== PSMD12, 26S proteasome non-ATPase regulatory subunit 12 in Homo sapiens [O00232] (entries 1 to 270 of 1082) ==

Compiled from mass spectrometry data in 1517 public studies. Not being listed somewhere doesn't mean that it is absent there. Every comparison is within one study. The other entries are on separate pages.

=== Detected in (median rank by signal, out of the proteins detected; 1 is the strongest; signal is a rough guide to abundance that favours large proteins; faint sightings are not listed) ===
urothelial cells; #240 of 7500 (1 study)
urothelial cells (Homo sapiens with BK polyomavirus); #240 of 7500 (1 study)
HFFF2 cells (Homo sapiens with Human betaherpesvirus 5); #230 of 6800 (1 study)
giant cell tumor of bone cells; #240 of 7000 (1 study)
renal proximal tubular epithelial cells; #260 of 7500 (1 study)
osteosarcoma cells; #250 of 7100 (1 study)
renal proximal tubular epithelial cells (Homo sapiens with BK polyomavirus); #270 of 7500 (1 study)
mammary epithelial and breast cancer cell lines; #210 of 4300 (1 study)
endothelial cells; #220 of 4300 (1 study)
MRC-5 cells (Homo sapiens with Simian adenovirus Y25 with Severe acute respiratory syndrome coronavirus 2); #280 of 5900 (1 study)
low-grade serous ovarian cancer cells; #220 of 3400 (1 study)
osteoblasts; #340 of 7100 (1 study)
HFFF-TERT fibroblasts (Homo sapiens with Human betaherpesvirus 5); #350 of 7000 (2 studies, 290 to 400)
organotypic epidermis; #350 of 6700 (1 study)
HFFF-TERT fibroblasts (Homo sapiens with human cytomegalovirus); #330 of 5800 (1 study)
fibroblasts (Homo sapiens with Murine respirovirus); #380 of 7300 (1 study)
cortical organoids; #310 of 4900 (4 studies, 170 to 1000)
GSC456 glioblastoma stem cells; #380 of 7000 (1 study)
cervical squamous cell carcinoma cells; #360 of 6300 (1 study)
fibroblasts (Homo sapiens with human cytomegalovirus); #370 of 6600 (1 study)
cultured cancer cells; #420 of 8300 (1 study)
iPSC-derived neural cells; #430 of 8300 (1 study)
A549 cells (Homo sapiens with Simian adenovirus Y25 with Severe acute respiratory syndrome coronavirus 2); #380 of 6400 (1 study)
NALM-6 cells; #430 of 8100 (1 study)
retinal pigment epithelium; #410 of 7100 (1 study)
urothelial tumor cells; #300 of 3700 (1 study)
MRC-5 cells; #290 of 3500 (3 studies, 290 to 810)
iPSC-derived neuronal cells; #440 of 7600 (1 study)
HFFF-TERT fibroblasts (Homo sapiens with Vaccinia virus); #430 of 6900 (2 studies, 390 to 470)
HFFF-TERT fibroblasts; #430 of 6900 (2 studies, 420 to 440)
HaCaT cells (Homo sapiens with Human alphaherpesvirus 1); #390 of 5800 (1 study)
HFFF2 cells; #420 of 6700 (1 study)
neurons; #400 of 5800 (1 study)
double-positive cells; #410 of 5800 (1 study)
placenta barrier model; #450 of 7000 (1 study)
fibroblasts (Homo sapiens with Human betaherpesvirus 5); #460 of 6900 (1 study)
A549 cells (Homo sapiens with Human adenovirus C serotype 5); #420 of 5600 (1 study)
293T cells (Homo sapiens with Severe acute respiratory syndrome coronavirus 2); #490 of 7600 (1 study)
SNU-C5 cells (Homo sapiens with Escherichia coli); #540 of 9100 (1 study)
OECM-1 cells; #470 of 6700 (1 study)
cultured breast cell line; #480 of 6900 (1 study)
SK-HEP-1 cells; #350 of 3600 (1 study)
urothelial tumoroids; #360 of 3800 (1 study)
GP2d cells; #460 of 6200 (1 study)
THP-1 macrophages (Homo sapiens with Vaccinia virus); #510 of 7200 (1 study)
SNU-C5 cells; #530 of 8000 (1 study)
luminal progenitor cells; #460 of 5800 (1 study)
liver sinusoidal endothelial cells; #500 of 6800 (1 study)
MEL202 R625G-DEG cells; #540 of 7900 (1 study)
SKOV3-IP1 cells; #490 of 6300 (1 study)
telencephalic organoids; #480 of 5900 (1 study)
DAOY cells; #480 of 5900 (2 studies, 390 to 560)
HMy2.C1R cells; #550 of 7700 (1 study)
trophectoderm-like cells; #580 of 8600 (1 study)
OCI cells; #350 of 2900 (1 study)
H1792 cells; #350 of 2900 (1 study)
MNT-1 cells; #490 of 5800 (2 studies, 270 to 710)
mesangial cells; #540 of 6800 (1 study)
ovarian clear cell carcinoma cells; #520 of 6100 (1 study)
KM12L4a cells; #500 of 5600 (1 study)
differentiated neural progenitor cells; #510 of 5900 (1 study)
NCI-H1568 cells; #570 of 7200 (1 study)
1BR3-hTERT cells; #580 of 7400 (1 study)
OCI-Ly1 cells; #610 of 7900 (1 study)
SNU-423 cells; #570 of 6600 (1 study)
iPSC-derived endothelial cells; #580 of 6700 (1 study)
Ewing sarcoma cells; #600 of 7300 (1 study)
HCCLM3 cells; #540 of 5800 (1 study)
induced neurons; #540 of 5900 (5 studies, 220 to 1300)
LS180 cells; #740 of 11000 (1 study)
naive pluripotent stem cells; #470 of 4300 (1 study)
T-ALL cells; #490 of 4800 (2 studies, 330 to 650)
A549 cells (Homo sapiens with Influenza A virus); #600 of 7100 (4 studies, 380 to 950)
colon cancer cells; #560 of 6100 (1 study)
lentoid bodies; #670 of 8700 (1 study)
293T cells; #530 of 5400 (2 studies, 500 to 560)
A375R cells; #540 of 5600 (1 study)
WM239A cells; #620 of 7200 (1 study)
intestinal epithelial cell monolayers; #540 of 5500 (1 study)
AMO-1 cells; #530 of 5300 (1 study)
Ewing sarcoma xenograft tumors (Homo sapiens with Mus musculus); #540 of 5600 (1 study)
A673 cells; #570 of 5900 (2 studies, 560 to 580)
A549 cells (Homo sapiens with Influenza B virus); #540 of 5300 (1 study)
bladder cancer cell lines; #520 of 4900 (1 study)
HUVEC; #570 of 6000 (7 studies, 340 to 1000)
HepAD38 cells; #490 of 4400 (1 study)
A549-ACE2 cells; #560 of 5700 (3 studies, 430 to 990)
Flp-In 293 cells; #660 of 7700 (1 study)
MCF7 and T47D cells; #650 of 7400 (1 study)
LPS141 cells; #610 of 6600 (1 study)
kidney tubular epithelial cells; #720 of 9200 (1 study)
hTERT RPE-1 cells; #640 of 7100 (3 studies, 580 to 820)
BT-549 cells; #580 of 5900 (4 studies, 430 to 970)
tumor pericytes; #570 of 5600 (1 study)
LNCaP AI cells; #630 of 6700 (1 study)
HCT116 cells; #550 of 5100 (34 studies, middle half 480 to 690)
U1 cells (Homo sapiens with Human immunodeficiency virus 1); #620 of 6400 (1 study)
epidermal keratinocytes; #420 of 2900 (3 studies, 380 to 1300)
A549-ACE2 cells (Homo sapiens with Severe acute respiratory syndrome coronavirus 2); #580 of 5700 (3 studies, 420 to 1100)
MDA-MB-231-LM2 cells; #570 of 5600 (1 study)
blood; #360 of 2200 (2 studies, 240 to 480)
MelJuSo cells; #550 of 5000 (2 studies, 520 to 580)
2-cell embryo; #600 of 6100 (1 study)
A375 cells; #580 of 5600 (16 studies, middle half 470 to 700)
SEM cells; #700 of 8100 (1 study)
TT cells; #700 of 8100 (1 study)
N/TERT keratinocytes; #530 of 4700 (1 study)
iPSC-derived astrocytes (Homo sapiens with JC polyomavirus); #690 of 7600 (1 study)
reticulocytes; #270 of 1200 (1 study)
iPSC-derived neurons; #650 of 6800 (6 studies, 360 to 850)
OKF6/TERT1 cells; #510 of 4100 (1 study)
Huh7 cells (Homo sapiens with MERS coronavirus); #660 of 6900 (1 study)
iPS cells; #460 of 3400 (5 studies, 350 to 940)
SUM159PT cells; #600 of 5600 (6 studies, 430 to 800)
H4 neuroglioma cells; #470 of 3500 (1 study)
RKO cells; #590 of 5200 (9 studies, middle half 570 to 720)
dermal lymphatic endothelial cells; #550 of 4600 (1 study)
SW480 and SW620 cells; #500 of 3700 (1 study)
T47D cells; #530 of 4300 (8 studies, middle half 480 to 760)
induced pluripotent stem cells; #680 of 7000 (20 studies, middle half 630 to 1000)
SH-SY5Y cells; #690 of 7100 (16 studies, middle half 580 to 740)
HT-1080 cells; #580 of 5000 (5 studies, 430 to 780)
fibroblasts; #620 of 5700 (6 studies, 360 to 980)
A549 cells; #650 of 6200 (33 studies, middle half 420 to 920)
MOLT-4 cells; #620 of 5600 (2 studies, 590 to 650)
germinal vesicle oocytes; #640 of 6000 (1 study)
SCaBER cells; #610 of 5400 (1 study)
U251 cells; #610 of 5400 (3 studies, 610 to 680)
skin-derived mast cells; #530 of 4100 (1 study)
1321N1 cells; #870 of 11000 (1 study)
iPSC-derived cardiomyocyte differentiation culture; #550 of 4400 (1 study)
SW1990 cells; #700 of 7000 (1 study)
PSN1 cells; #790 of 8900 (1 study)
C-28/I2 cells; #520 of 3800 (1 study)
HPNE cells; #590 of 4900 (1 study)
RC-K8 cells; #750 of 7800 (1 study)
valve interstitial cells; #740 of 7600 (1 study)
medulloblastoma tumor; #770 of 8300 (1 study)
midbrain organoids; #560 of 4400 (2 studies, 530 to 590)
GAMG cells; #710 of 7000 (2 studies, 460 to 960)
pluripotent stem cells; #640 of 5600 (1 study)
iPSC-derived cardiac cells; #700 of 6800 (1 study)
LS1034 cells; #760 of 7900 (1 study)
lymphoma cell lines; #820 of 9100 (1 study)
92-1 cells; #460 of 2900 (1 study)
SIG-M5 cells; #650 of 5800 (1 study)
MDA-MB-468 cells; #640 of 5600 (5 studies, 560 to 760)
K562 cells; #660 of 5900 (24 studies, middle half 460 to 850)
lymphoblastoid cells; #520 of 3600 (2 studies, 500 to 540)
RPE1 cells; #480 of 3000 (5 studies, 260 to 1500)
Hs 578T cells; #650 of 5600 (2 studies, 370 to 940)
stem cell-derived cerebral organoids; #650 of 5600 (1 study)
UPMD2 cells; #490 of 3200 (1 study)
U2OS cells; #620 of 5000 (19 studies, middle half 420 to 840)
ARPE-19 cells; #710 of 6600 (2 studies, 570 to 860)
HAP1 cells; #740 of 7000 (12 studies, middle half 630 to 810)
HUVEC-CS cells; #680 of 5900 (1 study)
cardiac endothelial cells; #810 of 8400 (1 study)
Hep3B2.1-7 cells; #720 of 6600 (1 study)
IMR-90 cells; #770 of 7500 (1 study)
pericytes; #720 of 6500 (1 study)
HEK293 Flp-In cells; #820 of 8400 (1 study)
SU.86.86 cells; #790 of 7900 (1 study)
Ramos cells; #600 of 4500 (5 studies, 510 to 720)
JeKo-1 cells; #670 of 5500 (1 study)
endothelial colony forming cells; #830 of 8300 (1 study)
SUIT-2.028 cells; #380 of 1700 (1 study)
Huh-7 Lunet cells; #470 of 2700 (1 study)
LN-229 cells; #410 of 2000 (2 studies, 360 to 450)
Calu-3 cells (Homo sapiens with Severe acute respiratory syndrome coronavirus 2); #790 of 7400 (4 studies, 390 to 840)
enteroids; #730 of 6300 (1 study)
EA.hy926 cells; #820 of 7900 (2 studies, 630 to 1000)
colorectal cancer organoids; #730 of 6200 (3 studies, 410 to 1100)
choroid plexus organoids; #730 of 6300 (1 study)
meibomian gland carcinoma cells; #570 of 3800 (1 study)
SW480 cells; #740 of 6500 (9 studies, middle half 620 to 760)
NB1 cells; #850 of 8300 (2 studies, 600 to 1100)
SaOS-2 cells; #680 of 5400 (2 studies, 530 to 830)
skin organoid epidermis; #780 of 7100 (1 study)
liver microtissues; #340 of 1300 (1 study)
OCI-AML5 cells; #710 of 5900 (1 study)
OV81.2 cells; #790 of 7200 (1 study)
trophoblast stem cells; #670 of 5200 (2 studies, 540 to 810)
THP-1 cells (Homo sapiens with Semliki Forest virus); #660 of 4900 (1 study)
lens; #290 of 980 (1 study)
Huh7 cells (Homo sapiens with SARS coronavirus); #750 of 6500 (1 study)
brain endothelial cells; #860 of 8500 (1 study)
embryonic stem cells; #790 of 7100 (6 studies, 700 to 1900)
dental pulp stem cells; #620 of 4400 (1 study)
myospheres; #460 of 2500 (1 study)
KBM-7 cells; #820 of 7500 (1 study)
MEG-01 cells; #800 of 7300 (2 studies, 670 to 940)
AC16 cells; #760 of 6500 (2 studies, 640 to 880)
KYSE-270 cells; #860 of 8300 (1 study)
TEX cells; #780 of 6800 (1 study)
SET-2 cells; #730 of 5900 (1 study)
bone marrow mesenchymal stem cells; #600 of 4000 (3 studies, 220 to 810)
medulloblastoma; #830 of 7700 (2 studies, 740 to 920)
Caco-2 cells (Homo sapiens with Severe acute respiratory syndrome coronavirus 2); #680 of 5100 (4 studies, 560 to 1600)
HFF-1 cells (Homo sapiens with Human betaherpesvirus 5); #680 of 5100 (1 study)
monocytes (Homo sapiens with Zika virus); #510 of 2800 (1 study)
bone marrow reticulocytes; #400 of 1700 (1 study)
limbal epithelial stem cells; #610 of 4100 (1 study)
glioma stem cells; #800 of 7000 (3 studies, 570 to 1100)
hepatic stellate cells; #770 of 6400 (1 study)
neural progenitor cells; #720 of 5700 (5 studies, 220 to 1500)
H1299 cells; #820 of 7300 (3 studies, 780 to 1000)
iPSC-derived midbrain dopaminergic neurons; #790 of 6800 (2 studies, 780 to 800)
iPSC-derived dopaminergic neurons; #900 of 8800 (1 study)
LUHMES cells; #660 of 4700 (2 studies, 350 to 980)
cortical plate; #490 of 2600 (1 study)
MDA-MB-231 cells; #620 of 4200 (39 studies, middle half 480 to 840)
memory T cells; #720 of 5500 (1 study)
RD cells (Homo sapiens with Enterovirus A71); #490 of 2600 (1 study)
myoblasts (Homo sapiens with Zika virus); #560 of 3300 (1 study)
NCI-H2030 cells; #730 of 5600 (2 studies, 620 to 840)
QBI-293 cells; #820 of 7000 (1 study)
CD34+ hematopoietic stem/progenitor cells; #820 of 7000 (1 study)
A1847 cells; #650 of 4400 (1 study)
BT-20 cells; #760 of 6000 (2 studies, 740 to 790)
testis; #610 of 3900 (2 studies, 480 to 740)
lung microvascular endothelial cells; #670 of 4600 (1 study)
MIA PaCa-2 cells; #710 of 5200 (12 studies, middle half 510 to 790)
tonsil; #700 of 5000 (1 study)
Huh1 cells; #760 of 5900 (2 studies, 720 to 800)
BT-474 cells; #760 of 5800 (4 studies, 460 to 1200)
THP-1 macrophages; #680 of 4800 (9 studies, middle half 620 to 810)
astrocytes (Homo sapiens with Severe acute respiratory syndrome coronavirus 2); #740 of 5600 (1 study)
astrocytes (Homo sapiens with Human immunodeficiency virus 1 with Severe acute respiratory syndrome coronavirus 2); #740 of 5600 (1 study)
JHOC-5 cells; #820 of 6900 (2 studies, 570 to 1100)
trophectoderm stem cells; #540 of 3000 (1 study)
cardiac organoids; #720 of 5200 (2 studies, 590 to 850)
decidua; #440 of 1900 (1 study)
Purkinje cells; #580 of 3400 (1 study)
SK-N-BE(2) cells (Homo sapiens with Human alphaherpesvirus 3); #750 of 5600 (1 study)
pancreatic cancer cells; #790 of 6300 (3 studies, 540 to 980)
cancer-associated fibroblasts; #820 of 6700 (2 studies, 760 to 880)
SCC13 cells; #660 of 4400 (1 study)
LS174T cells; #690 of 4700 (2 studies, 640 to 750)
SK-BR-3 cells; #750 of 5600 (3 studies, 740 to 2600)
BJ-5ta cells; #810 of 6400 (1 study)
A549-hACE2 cells; #830 of 6700 (1 study)
prostate tumor xenograft; #390 of 1500 (1 study)
ML-2 cells; #770 of 5800 (1 study)
JJN-3 cells; #930 of 8400 (1 study)
pancreatic stellate cells; #660 of 4200 (1 study)
myoblasts; #530 of 2700 (2 studies, 500 to 550)
aortic endothelial cells; #800 of 6100 (2 studies, 720 to 880)
cerebral organoids; #760 of 5400 (9 studies, middle half 610 to 850)
VCaP cells; #810 of 6300 (2 studies, 580 to 1000)
DLD-1 cells; #670 of 4200 (8 studies, middle half 540 to 730)
MV4-11 cells; #820 of 6300 (6 studies, 680 to 1200)
A549-hACE2 cells (Homo sapiens with Severe acute respiratory syndrome coronavirus 2); #840 of 6700 (1 study)
ECRF24 cells; #590 of 3300 (1 study)
KM12 cells; #770 of 5500 (2 studies, 680 to 860)
RD cells; #910 of 7700 (2 studies, 880 to 940)
UT-7 cells; #800 of 5900 (1 study)
WI-38 cells; #520 of 2500 (1 study)
PL-21 cells; #790 of 5700 (1 study)
MM6 cells; #800 of 5900 (1 study)
oocytes; #460 of 1900 (1 study)
HEK293T cells; #740 of 5100 (48 studies, middle half 520 to 960)
SK-MEL-28 cells; #870 of 7000 (2 studies, 760 to 980)
MCF7-TR cells; #590 of 3100 (1 study)
PC-3 cells; #800 of 5800 (10 studies, middle half 770 to 900)
dentate gyrus; #730 of 4900 (1 study)
lung endothelial cells; #970 of 8500 (1 study)
SW620 cells; #750 of 5000 (6 studies, 580 to 1100)
LNCaP cells; #740 of 5000 (8 studies, middle half 690 to 850)
MM.1S cells; #790 of 5600 (8 studies, middle half 630 to 980)